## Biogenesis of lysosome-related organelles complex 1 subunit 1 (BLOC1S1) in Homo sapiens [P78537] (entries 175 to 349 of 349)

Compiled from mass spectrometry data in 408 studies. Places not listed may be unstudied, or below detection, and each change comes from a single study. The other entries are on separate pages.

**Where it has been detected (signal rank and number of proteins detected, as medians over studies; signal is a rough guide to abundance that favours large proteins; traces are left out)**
- U1 cells (Homo sapiens with Human immunodeficiency virus 1) — rank 3900 of 6400 (1 study)
- exocrine pancreas parenchyma — rank 3700 of 5900 (1 study)
- SNU-423 cells — rank 3900 of 6600 (1 study)
- A549 cells (Homo sapiens with Influenza A virus) — rank 4500 of 8800 (2 studies, 3400 to 5700)
- T24 cells — rank 4300 of 7700 (2 studies, 3800 to 4700)
- RPMI-8226 cells — rank 3800 of 6200 (2 studies, 3200 to 4400)
- granulosa cells — rank 3700 of 5700 (1 study)
- OCI-Ly1 cells — rank 4300 of 7900 (1 study)
- MOLT-4 cells — rank 3600 of 5600 (2 studies, 3300 to 3900)
- enteroids — rank 3900 of 6300 (1 study)
- T-REx-293 cells — rank 4100 of 7100 (2 studies, 3300 to 4900)
- melanoma — rank 4200 of 7400 (2 studies, 3700 to 4600)
- HT-29 cells — rank 4600 of 9100 (3 studies, 3700 to 5200)
- Mast97 cells — rank 4600 of 8700 (1 study)
- HEK293 cells — rank 4100 of 7200 (21 studies, middle half 3500 to 4600)
- kidney tubulointerstitium — rank 4000 of 6800 (1 study)
- MCF10A cells — rank 4100 of 7200 (3 studies, 3800 to 4500)
- Caco-2 cells (Homo sapiens with Severe acute respiratory syndrome coronavirus 2) — rank 3400 of 4900 (1 study)
- PC-3 cells — rank 4300 of 7500 (4 studies, 3800 to 5200)
- U937 cells — rank 3900 of 6400 (1 study)
- Ewing sarcoma xenograft tumors (Homo sapiens with Mus musculus) — rank 3700 of 5600 (1 study)
- bone marrow plasma cells — rank 3800 of 5900 (1 study)
- dermal fibroblasts — rank 3800 of 5800 (3 studies, 3400 to 3900)
- cerebral cortex — rank 3700 of 5600 (1 study)
- foreskin fibroblasts — rank 4200 of 7200 (1 study)
- mammary xenograft tumor (Homo sapiens with Mus musculus) — rank 4500 of 8100 (1 study)
- A2780 cells — rank 4300 of 7600 (2 studies, 3700 to 4900)
- MDA-MB-231 cells — rank 4600 of 8500 (6 studies, 2800 to 5200)
- neural stem cells — rank 4500 of 8400 (2 studies, 4300 to 4800)
- vertebra bone marrow — rank 3700 of 5400 (1 study)
- prostate cancer organoids — rank 4200 of 7100 (1 study)
- brain endothelial cells — rank 4600 of 8500 (1 study)
- hTERT RPE-1 cells — rank 4400 of 7800 (2 studies, 3800 to 5000)
- iPSC-derived retinal pigment epithelium — rank 4300 of 7600 (1 study)
- iPSC-derived astrocytes — rank 3900 of 6100 (2 studies, 3600 to 4200)
- testis — rank 3800 of 5700 (1 study)
- mesangial cells — rank 4200 of 6800 (1 study)
- AGS cells — rank 3700 of 5300 (3 studies, 3600 to 4800)
- THP-1 cells — rank 4100 of 6500 (2 studies, 3900 to 4200)
- NCI-H1568 cells — rank 4300 of 7200 (1 study)
- iPSC-derived neural cells — rank 4600 of 8300 (1 study)
- A375 cells — rank 4200 of 6800 (7 studies, 3300 to 5200)
- A549 cells (Homo sapiens with Simian adenovirus Y25 with Severe acute respiratory syndrome coronavirus 2) — rank 4100 of 6400 (1 study)
- MDA-MB-231-LM2 cells — rank 3800 of 5600 (1 study)
- KM12 cells — rank 4200 of 6700 (1 study)
- cultured breast cell line — rank 4300 of 6900 (1 study)
- SH-SY5Y cells — rank 4500 of 7500 (11 studies, middle half 4100 to 4600)
- fibroblasts (Homo sapiens with Murine respirovirus) — rank 4400 of 7300 (1 study)
- MCF7 and T47D cells — rank 4400 of 7400 (1 study)
- double-positive cells — rank 3900 of 5800 (1 study)
- HAP1 cells — rank 4400 of 7100 (7 studies, 3300 to 5500)
- trophectoderm-like cells — rank 4800 of 8600 (1 study)
- CD8+ CAR-T cells — rank 4100 of 6400 (1 study)
- bone marrow mesenchymal stromal cells — rank 4000 of 5800 (1 study)
- induced pluripotent stem cells — rank 4600 of 7800 (6 studies, 2400 to 5300)
- 2-cell embryo — rank 4100 of 6100 (1 study)
- neurons — rank 4000 of 5800 (1 study)
- HPAC cells — rank 4100 of 6100 (1 study)
- OVCAR-8 cells — rank 4100 of 6000 (1 study)
- TT cells — rank 4700 of 8100 (1 study)
- HCT116 cells — rank 4100 of 6000 (9 studies, middle half 3900 to 5300)
- ARPE-19 cells — rank 4800 of 8300 (1 study)
- cultured adipocytes — rank 4100 of 6000 (1 study)
- RKO cells — rank 4400 of 6700 (2 studies, 3700 to 5000)
- synovial fibroblasts — rank 4100 of 6000 (1 study)
- KM12SM cells — rank 4400 of 6700 (1 study)
- fibroblasts — rank 4600 of 7500 (2 studies, 4400 to 4900)
- SKOV3-IP1 cells — rank 4300 of 6300 (1 study)
- EBC-1 cells — rank 4600 of 7100 (1 study)
- SW1990 cells — rank 4500 of 7000 (1 study)
- COR-L24 cells — rank 5000 of 8500 (1 study)
- transplanted colon organoids — rank 4500 of 6700 (1 study)
- LS180 cells — rank 5700 of 11000 (1 study)
- KM12C cells — rank 4500 of 6800 (1 study)
- LM2 cells — rank 4700 of 7400 (1 study)
- Flp-In T-REx 293 cells — rank 5000 of 8300 (1 study)
- BJ-5ta cells — rank 4400 of 6400 (1 study)
- fibroblasts (Homo sapiens with human cytomegalovirus) — rank 4500 of 6600 (1 study)
- kidney tubular epithelial cells — rank 5300 of 9200 (1 study)
- colon goblet cells — rank 4600 of 6800 (1 study)
- MEG-01 cells — rank 4700 of 7300 (2 studies, 4600 to 4900)
- TEX cells — rank 4600 of 6800 (1 study)
- embryoid bodies — rank 4700 of 7200 (1 study)
- LPS141 cells — rank 4500 of 6600 (1 study)
- articular chondrocytes — rank 4700 of 7200 (1 study)
- gastric cancer cell lines — rank 4900 of 7500 (1 study)
- Calu-3 cells (Homo sapiens with Severe acute respiratory syndrome coronavirus 2) — rank 4900 of 7400 (1 study)
- placenta barrier model — rank 4800 of 7000 (1 study)
- synovial membrane — rank 4800 of 7000 (1 study)
- DAOY cells — rank 4800 of 7000 (1 study)
- pancreatic tumor — rank 5300 of 8200 (2 studies, 4700 to 5800)
- osteoblasts — rank 4900 of 7100 (1 study)
- SK-MEL-28 cells — rank 6000 of 11000 (1 study)
- CD34+ hematopoietic stem/progenitor cells — rank 4900 of 7000 (1 study)
- BT-20 cells — rank 5300 of 8100 (1 study)
- WM239A cells — rank 5000 of 7200 (1 study)
- cholangiocytes — rank 5100 of 7500 (1 study)
- LS1034 cells — rank 5300 of 7900 (1 study)
- JJN-3 cells — rank 5500 of 8400 (1 study)
- PSN1 cells — rank 5700 of 8900 (1 study)
- 1321N1 cells — rank 6300 of 11000 (1 study)
- NCI-H929 cells — rank 5800 of 8500 (1 study)
- KYSE-270 cells — rank 5700 of 8300 (1 study)
- D283 Med cells — rank 6500 of 9600 (1 study)
- head and neck squamous cell carcinoma tumor — rank 6400 of 9200 (1 study)
- Merkel cell carcinoma xenograft tumor (Homo sapiens with Mus musculus) — rank 7000 of 11000 (1 study)

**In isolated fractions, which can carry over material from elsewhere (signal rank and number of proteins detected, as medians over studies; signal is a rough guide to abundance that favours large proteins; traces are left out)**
- HEK293T cells, lysosomes — rank 360 of 2700 (1 study)
- A549 cells, late endosomes (Homo sapiens with Influenza A virus) — rank 760 of 7200 (1 study)
- IMR-90 cells, soluble fraction — rank 830 of 7100 (1 study)
- NGP cells, plasma membrane — rank 850 of 5500 (1 study)
- NBL-S cells, plasma membrane — rank 990 of 4800 (1 study)
- NLF cells, plasma membrane — rank 1200 of 4300 (1 study)
- neuroblastoma xenograft, plasma membrane — rank 1200 of 4400 (1 study)
- SH-SY5Y cells, plasma membrane — rank 1300 of 4600 (1 study)
- A549 cells, early endosomes (Homo sapiens with Influenza A virus) — rank 2100 of 7400 (1 study)

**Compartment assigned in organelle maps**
- lysosome — U2OS cells, HEK293 cells, iNeurons

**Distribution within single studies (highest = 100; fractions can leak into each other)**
- haematopoietic and lymphoid cancer cell lines 100, prostate cancer cell lines 83, biliary tract cancer cell lines 75, endometrium cancer cell lines 70, down to pleura cancer cell lines 39
- TALL-104 cells 100, COG-LL-355h cells 90, COG-LL-394h cells 88, MN-60 cells 78, down to 697 cells 41
- PLC/PRF/5 cells 100, Hep3B cells 86, HLE cells 75, PH5CH hepatocytes 74, down to SNU-182 cells 50
- Panc 10.05 cells 100, HPAC cells 43, MIA PaCa-2 cells 42, PANC-1 cells 39, down to AsPC-1 cells 25
- PLC/PRF/5 cells 100, Hep3B cells 86, PH5CH-LTm cells 85, HLE cells 76, down to SNU-182 cells 50
- fractions of neural stem cells: cytosol 100, whole 79, nucleus 34

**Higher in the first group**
- vemurafenib (24 h) vs untreated — human A375 melanoma cells — 1.9-fold (n=3)
- 24 h after induction vs uninduced, both DMSO vehicle — chromatin fraction of human BLaER1 cells — 1.5-fold (n=3)
- Torin vs DMSO — cultured human cells (FamC set) — 1.4-fold (n=4)
- embryoid body differentiation vs undifferentiated stem cells — embryoid bodies differentiated from human HS980 embryonic stem cells vs human HS980 embryonic stem cells — 1.3-fold (n=3)
- CerS6-Flag transfection vs empty vector — human HEK293T cells — 1.8-fold (n=4)
- Inflachromene (5 days) vs untreated — proliferative early-passage human IMR90 lung fibroblasts — 1.7-fold (n=3)
- serum starvation (0.01% FBS, 1 day) vs complete medium — proliferative early-passage human IMR90 lung fibroblasts — 1.5-fold (n=3)
- Ngn2-induced neurons (18 days) vs hiPSCs — human hiPSC-derived Ngn2-induced neurons vs human hiPSCs — 3.8-fold (n=2)
- day 4 vs day 0 of neuronal differentiation — H9 human embryonic stem cells differentiating into induced neurons by NGN2 induction — 1.7-fold (n=2)
- day 6 vs day 0 of neuronal differentiation — H9 human embryonic stem cells differentiating into induced neurons by NGN2 induction — 1.6-fold (n=2)
- day 8 vs day 0 of neuronal differentiation — H9 human embryonic stem cells differentiating into induced neurons by NGN2 induction — 1.5-fold (n=2)
- day 10 vs day 0 of neuronal differentiation — H9 human embryonic stem cells differentiating into induced neurons by NGN2 induction — 1.8-fold (n=2)
- day 12 vs day 0 of neuronal differentiation — H9 human embryonic stem cells differentiating into induced neurons by NGN2 induction — 1.9-fold (n=2)
- day 7 of neuronal induction vs undifferentiated iPSCs — human iPSC-derived cells carrying doxycycline-inducible NGN2, cultured feeder-free — 1.6-fold (n=3)
- day 17 of differentiation vs day 0 — human induced pluripotent stem cells differentiated into keratinocytes in culture — 2.1-fold (n=5)
- day 7 of differentiation vs day 0 iPSCs — human Ff-I01 iPSCs differentiated into hepatocyte-like cells in 2D culture — 1.4-fold (n=3)
- day 9 of differentiation vs day 0 iPSCs — human Ff-I01 iPSCs differentiated into hepatocyte-like cells in 2D culture — 1.6-fold (n=3)
- day 11 of differentiation vs day 0 iPSCs — human Ff-I01 iPSCs differentiated into hepatocyte-like cells in 2D culture — 1.7-fold (n=3)
- day 13 of differentiation vs day 0 iPSCs — human Ff-I01 iPSCs differentiated into hepatocyte-like cells in 2D culture — 1.9-fold (n=3); this study has 2 more such comparisons
- TGF-β1 (10 days) vs untreated — human MCF10A cells — 1.3-fold (n=2)
- formalin-fixed paraffin-embedded vs fresh frozen preservation — WHO grade I meningioma tumour tissue from patients — 3.1-fold (n=8)
- 10 µM TBBPS vs DMSO (8 days) — in vitro differentiated human SGBS adipocytes — 1.6-fold (n=4)
- differentiated vs undifferentiated, wild type — human SH-SY5Y neuroblastoma cells — 3.4-fold (n=3)
- differentiation for 10 days vs undifferentiated, wild type — human SH-SY5Y neuroblastoma cells — 1.5-fold (n=3)
- leiomyosarcoma vs undifferentiated pleomorphic sarcoma — formalin-fixed paraffin-embedded soft tissue sarcoma tumours from patients — 1.9-fold (n=10)
- PMA-differentiated M0 macrophages vs undifferentiated THP-1 monocytes — PMA-differentiated human THP-1 macrophages vs human THP-1 cells — 1.6-fold (n=3)
- aging vs control — human WI-38 fibroblast cells — 1.8-fold

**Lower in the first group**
- EBV infection (2 days) vs uninfected — primary B cells isolated from human peripheral blood and cultured — 1.6-fold (n=3)
- EBV infection (4 days) vs uninfected — primary B cells isolated from human peripheral blood and cultured — 2-fold (n=3)
- EBV infection (7 days) vs uninfected — primary B cells isolated from human peripheral blood and cultured — 2-fold (n=3)
- EBV infection (14 days) vs uninfected — primary B cells isolated from human peripheral blood and cultured — 2.1-fold (n=3)
- EBV infection (28 days) vs uninfected — primary B cells isolated from human peripheral blood and cultured — 2-fold (n=3)
- alpha variant SARS-CoV-2 (7 days) vs not infected — human Calu-3 lung adenocarcinoma cells — 1.3-fold (n=3)
- HBO1 overexpression vs empty vector — human HEK293T cells — quantified only in vector control (n=3)
- LYSET knockout vs wild type — lysosomes purified from human HEK293T cells — 3.6-fold (n=3)
- ATP6V1E1 knockdown vs non-targeting control — lysosomes isolated by Lyso-IP from human K562 CRISPRi cells (total lysosomal extract) — 1.9-fold (n=3)
- IGF1 supplementation vs none, day 3 of differentiation — primary human myotubes differentiated in culture from skeletal muscle myoblasts in serum-free medium — 1.8-fold (n=4)
- 48 h after enzymatic dissociation vs undissociated monolayer — human induced pluripotent stem cell-derived retinal pigment epithelium monolayers — 1.3-fold (n=3)
- KSFM vs MEM culture medium in RWPE-1 cells — human RWPE-1 benign prostate epithelial cells — 1.7-fold (n=3)
- temozolomide for 6 days vs untreated — human U251 glioblastoma cells under continuous temozolomide treatment — 1.9-fold (n=5)
- temozolomide for 10 days vs untreated — human U251 glioblastoma cells under continuous temozolomide treatment — 1.7-fold (n=5)
- reconditioning with whole blood vs decellularized — tissue-engineered human veins — 1.3-fold (n=15)

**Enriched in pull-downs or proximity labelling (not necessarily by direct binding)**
- FLAG-AK2 pull-down vs empty vector pull-down, both SDA crosslinked in cells — anti-FLAG pull-downs from human 293 cells transfected with FLAG-AK2 vs anti-FLAG pull-downs from human 293 cells transfected with empty vector — 7.2-fold (n=3)
- V5-BORCS8 pull-down vs V5-EGFP pull-down, both without IFNα — anti-V5 pull-downs from human A549 cells expressing doxycycline-induced V5-tagged proteins — quantified only in BORCS8 mock (n=2)
- CLN3-HA pull-down in complete medium vs control pull-down — anti-HA immunoprecipitates from human ARPE19 cells with doxycycline-inducible CLN3-HA — quantified only in CLN3 basal (n=3)
- CLN3-HA pull-down under starvation vs control pull-down — anti-HA immunoprecipitates from human ARPE19 cells with doxycycline-inducible CLN3-HA — quantified only in CLN3 starved (n=3)
- TMEM192-3xHA vs TMEM192-2xFLAG IP, in parental cells — lysosome immunoprecipitations from human 293T cells expressing tagged TMEM192 — 26-fold (n=4)
- TMEM192-3xHA vs TMEM192-2xFLAG IP, in TECPR2 mutant cells — lysosome immunoprecipitations from human 293T cells expressing tagged TMEM192 — quantified only in MUT HA LysoIP (n=4)

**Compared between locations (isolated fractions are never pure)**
- late vs early endosomes, infected without amphotericin B — Homo sapiens A549 cells — 3.8-fold higher (n=3)
- primary adipocytes vs stromal vascular fraction — Homo sapiens — 1.7-fold lower (n=7)
- nucleus vs whole cell input — human neural stem cells — 2.3-fold lower (n=4)
- nucleus vs cytosol — human neural stem cells — 2.9-fold lower (n=4)
- subacromial bursa vs supraspinatus tendon — Homo sapiens — 1.7-fold lower (n=7)